**CPSF1 – Cleavage and polyadenylation specificity factor subunit 1 in Bos taurus**

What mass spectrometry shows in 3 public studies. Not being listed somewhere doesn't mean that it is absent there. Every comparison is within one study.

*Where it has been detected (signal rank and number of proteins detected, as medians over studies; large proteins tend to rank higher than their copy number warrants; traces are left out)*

- MDBK cells: rank 1100 of 3100 (1 study)
- MDBK cells (Bos taurus with Caprine alphaherpesvirus 1): rank 1200 of 3100 (1 study)
- testis: rank 2800 of 4400 (1 study)

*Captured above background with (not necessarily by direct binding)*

- anti-alpha4s pull-down vs OX8 control antibody pull-down, in immunoprecipitates from bovine testis: 13x (n=4)